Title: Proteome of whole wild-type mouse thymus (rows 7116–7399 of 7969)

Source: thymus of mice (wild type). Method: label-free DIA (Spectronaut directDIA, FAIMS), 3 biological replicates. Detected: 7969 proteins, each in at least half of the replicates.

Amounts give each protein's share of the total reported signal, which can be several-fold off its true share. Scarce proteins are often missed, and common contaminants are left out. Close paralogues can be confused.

Arhgap8: 2.2 ppm, found in 2 of 3; Vps13b: 2.2 ppm; Adap1: 2.1 ppm; Padi4: 2.1 ppm, found in 2 of 3; Mbd4: 2.1 ppm; Plxnb1: 2.1 ppm; Pyroxd1: 2.1 ppm, found in 2 of 3; UPF0415 protein C7orf25 homolog (Q91WD4): 2.1 ppm; Mgrn1: 2.1 ppm; Azi2: 2.1 ppm; Lacc1: 2.1 ppm, found in 2 of 3; Atg13: 2.1 ppm; Apex2: 2.1 ppm, found in 2 of 3; Tmbim6: 2.1 ppm; Gemin6: 2.1 ppm; Dcun1d3: 2.1 ppm; Oasl1: 2.1 ppm; Hps5: 2.1 ppm.
Melk: 2.1 ppm; C6: 2.1 ppm, found in 2 of 3; Adissp: 2.1 ppm; Antkmt: 2.1 ppm; Pibf1: 2.1 ppm; Echdc2: 2.1 ppm; Dapk3: 2.1 ppm, found in 2 of 3; Tcp11l1: 2.1 ppm; Pde4dip: 2.1 ppm; Atp9a: 2.1 ppm, found in 2 of 3; Cdc42bpg: 2.1 ppm; Gpnmb: 2.1 ppm, found in 2 of 3; Zfp84: 2.1 ppm; Ptdss1: 2.1 ppm; Zdhhc3: 2.1 ppm; Mocs2: 2.1 ppm; Fhip2b: 2.1 ppm; U2af1l4: 2.1 ppm.
Ncoa7: 2.1 ppm; Pigh: 2.1 ppm, found in 2 of 3; Spint2: 2.1 ppm; Znf146: 2.1 ppm; C7: 2.1 ppm, found in 2 of 3; Pald1: 2.1 ppm; Rab23: 2.1 ppm; Zc3h10: 2.1 ppm; Ces2c: 2.1 ppm; Spock2: 2 ppm; Smim12: 2 ppm, found in 2 of 3; Galc: 2 ppm; Shroom2: 2 ppm; C9orf72: 2 ppm; Zfyve27: 2 ppm; Slc27a6: 2 ppm, found in 2 of 3; Lyz1: 2 ppm, found in 2 of 3; Ube2j2: 2 ppm.
Fbxo33: 2 ppm; Tmod1: 2 ppm; Ppip5k1: 2 ppm, found in 2 of 3; Pi16: 2 ppm, found in 2 of 3; Ptcd1: 2 ppm; Cep162: 2 ppm; Tbc1d23: 2 ppm, found in 2 of 3; Ptgs2: 2 ppm; Rhox4a2: 2 ppm, found in 2 of 3; Spata6: 2 ppm; Calhm6: 2 ppm; Aim2: 2 ppm; Scaper: 2 ppm; Cdr2l: 2 ppm; Gramd1b: 2 ppm; Nudt18: 2 ppm, found in 2 of 3; Slc2a9: 2 ppm; Sox13: 2 ppm, found in 2 of 3.
Ckap2: 2 ppm; Adarb1: 2 ppm, found in 2 of 3; Rc3h1: 2 ppm; Fars2: 2 ppm, found in 2 of 3; Pdk2: 2 ppm, found in 2 of 3; Dus1l: 2 ppm, found in 2 of 3; Znf526: 2 ppm; Trmt44: 2 ppm; Ccdc77: 2 ppm; Bclaf3: 2 ppm; Taf1d: 2 ppm, found in 2 of 3; Rbfox2: 2 ppm; Trappc14: 2 ppm, found in 2 of 3; Meis1: 2 ppm; Ube3d: 2 ppm; Tatdn2: 2 ppm; Aagab: 2 ppm; Cdyl2: 2 ppm.
Elane: 2 ppm, found in 2 of 3; Nav2: 2 ppm, found in 2 of 3; Ubn2: 2 ppm, found in 2 of 3; Tubgcp6: 2 ppm; Klhl22: 2 ppm; Cdca3: 2 ppm; Klhl42: 2 ppm, found in 2 of 3; Gucy1b1: 2 ppm; Znhit6: 2 ppm, found in 2 of 3; Ikbip: 2 ppm, found in 2 of 3; 2410002F23Rik: 2 ppm; Sec22a: 2 ppm; Dcaf15: 2 ppm; Eurl: 1.9 ppm; Ypel5: 1.9 ppm; Slc16a3: 1.9 ppm, found in 2 of 3; Kdf1: 1.9 ppm, found in 2 of 3; Sbf2: 1.9 ppm, found in 2 of 3.
Plcl1: 1.9 ppm; Gpx8: 1.9 ppm; Rgp1: 1.9 ppm; Tlr3: 1.9 ppm; Tnfrsf14: 1.9 ppm; Zcchc2: 1.9 ppm, found in 2 of 3; Ift46: 1.9 ppm; Chd9: 1.9 ppm; Itfg2: 1.9 ppm; Dot1l: 1.9 ppm, found in 2 of 3; Tmem143: 1.9 ppm; Pdcd1lg2: 1.9 ppm; Prr14l: 1.9 ppm; Atg14: 1.9 ppm; F12: 1.9 ppm; Uvssa: 1.9 ppm, found in 2 of 3; Acacb: 1.9 ppm, found in 2 of 3; Ptprg: 1.9 ppm.
Ache: 1.9 ppm, found in 2 of 3; Mknk2: 1.9 ppm; Dcaf10: 1.9 ppm; Ankrd54: 1.9 ppm, found in 2 of 3; Zfp444: 1.9 ppm; Shpk: 1.9 ppm, found in 2 of 3; Aldoc: 1.9 ppm; Adgrg1: 1.9 ppm; Lipt2: 1.9 ppm, found in 2 of 3; Tnni2: 1.9 ppm, found in 2 of 3; Bcl6: 1.9 ppm, found in 2 of 3; Usp32: 1.9 ppm; Ppfibp1: 1.9 ppm; Rfx3: 1.9 ppm; Glce: 1.9 ppm; Zcchc17: 1.9 ppm; Clk2: 1.9 ppm, found in 2 of 3; Slain1: 1.9 ppm.
Mospd3: 1.9 ppm, found in 2 of 3; 2310061I04Rik: 1.9 ppm; Calhm2: 1.9 ppm; Capn15: 1.9 ppm; Abcb6: 1.9 ppm; Fbln2: 1.9 ppm; Shq1: 1.9 ppm, found in 2 of 3; Sema7a: 1.9 ppm, found in 2 of 3; Baiap2l1: 1.9 ppm; P3h1: 1.9 ppm; Poll: 1.8 ppm, found in 2 of 3; Cd14: 1.8 ppm, found in 2 of 3; Arg2: 1.8 ppm; Ubtd2: 1.8 ppm; Calcrl: 1.8 ppm; Usp30: 1.8 ppm; Mob3c: 1.8 ppm; Ifit2: 1.8 ppm.
Pi4k2b: 1.8 ppm; Rilpl2: 1.8 ppm; Zfp36l2: 1.8 ppm; Aqp11: 1.8 ppm; Mysm1: 1.8 ppm, found in 2 of 3; Tpbg: 1.8 ppm, found in 2 of 3; Ptp4a3: 1.8 ppm; Slc25a40: 1.8 ppm; Alkbh8: 1.8 ppm, found in 2 of 3; Tmem181a: 1.8 ppm; Zscan26: 1.8 ppm; Ubxn2b: 1.8 ppm, found in 2 of 3; Recql5: 1.8 ppm; Cpb2: 1.8 ppm; Arap2: 1.8 ppm; Gpr107: 1.8 ppm, found in 2 of 3; Itgb3bp: 1.8 ppm; Rpusd3: 1.8 ppm.
Kdm4b: 1.8 ppm; E2f2: 1.8 ppm; Tmem41b: 1.8 ppm; Cracr2a: 1.8 ppm; Mfsd3: 1.8 ppm; Sec14l2: 1.8 ppm; Fbxl6: 1.8 ppm, found in 2 of 3; Hsd17b7: 1.8 ppm; Bmal1: 1.8 ppm; Abcd2: 1.8 ppm; Traf7: 1.8 ppm; Sigirr: 1.8 ppm; Glipr1: 1.8 ppm, found in 2 of 3; Rasal2: 1.8 ppm, found in 2 of 3; Ercc6: 1.8 ppm; Trerf1: 1.8 ppm; Mbtps2: 1.8 ppm, found in 2 of 3; Rnf121: 1.8 ppm.
Stat4: 1.8 ppm; Abca7: 1.8 ppm; Tnnt3: 1.8 ppm, found in 2 of 3; Asb6: 1.8 ppm; Wee1: 1.8 ppm; Zmym1: 1.8 ppm, found in 2 of 3; Sirt4: 1.8 ppm; Spag5: 1.8 ppm; Elovl5: 1.8 ppm; Atrn: 1.8 ppm; Wdr97: 1.8 ppm; Cox18: 1.8 ppm, found in 2 of 3; Phykpl: 1.8 ppm; Ttll11: 1.8 ppm, found in 2 of 3; Tlr12: 1.8 ppm; Sowahc: 1.8 ppm; Osbpl6: 1.7 ppm, found in 2 of 3; Nt5e: 1.7 ppm.
Zbtb20: 1.7 ppm; Srgap3: 1.7 ppm, found in 2 of 3; Klhl11: 1.7 ppm, found in 2 of 3; Ank2: 1.7 ppm; Cracdl: 1.7 ppm; Castor2: 1.7 ppm, found in 2 of 3; Extl3: 1.7 ppm, found in 2 of 3; Mettl25: 1.7 ppm; Zfp358: 1.7 ppm; Cep44: 1.7 ppm; C1ra: 1.7 ppm; Tox2: 1.7 ppm, found in 2 of 3; Ercc5: 1.7 ppm; Fem1aa: 1.7 ppm; Cant1: 1.7 ppm; Usp37: 1.7 ppm, found in 2 of 3; Tbc1d20: 1.7 ppm; Sclt1: 1.7 ppm, found in 2 of 3.
Rnf138: 1.7 ppm; Dennd3: 1.7 ppm, found in 2 of 3; Ice2: 1.7 ppm; Pank1: 1.7 ppm; Cep164: 1.7 ppm; Nrbf2: 1.7 ppm; C2cd2l: 1.7 ppm; Zbtb44: 1.7 ppm; St14: 1.7 ppm; Ttc39c: 1.7 ppm, found in 2 of 3; Pcnx3: 1.7 ppm; Cacnb3: 1.7 ppm; Aldh1a3: 1.7 ppm; Snrk: 1.7 ppm; Kgd4: 1.7 ppm; Rab3ip: 1.7 ppm, found in 2 of 3; Pm20d1: 1.7 ppm; Klhl6: 1.7 ppm.
Vsig10: 1.7 ppm; Zfpm1: 1.7 ppm; Timp2: 1.7 ppm; Wfs1: 1.7 ppm, found in 2 of 3; Dnmt3b: 1.7 ppm; Nufip1: 1.7 ppm, found in 2 of 3; Topors: 1.7 ppm; Aoc1: 1.7 ppm; Ifi44: 1.7 ppm; Osmr: 1.7 ppm, found in 2 of 3; Dnajc21: 1.7 ppm; Ccdc15: 1.7 ppm; Otud7b: 1.7 ppm, found in 2 of 3; Cramp1: 1.7 ppm; Pign: 1.7 ppm; Bfar: 1.7 ppm; Mctp2: 1.7 ppm, found in 2 of 3; Cry1: 1.7 ppm.
Rgl2: 1.7 ppm; Mthfr: 1.7 ppm; Col3a1: 1.7 ppm, found in 2 of 3; Appbp2: 1.7 ppm; Zmat5: 1.7 ppm; Eeig1: 1.7 ppm; Mknk1: 1.6 ppm; Slc4a7: 1.6 ppm; Crtc3: 1.6 ppm; Setdb2: 1.6 ppm; Crtc1: 1.6 ppm; Urgcp: 1.6 ppm; Abtb2: 1.6 ppm, found in 2 of 3; Cep78: 1.6 ppm.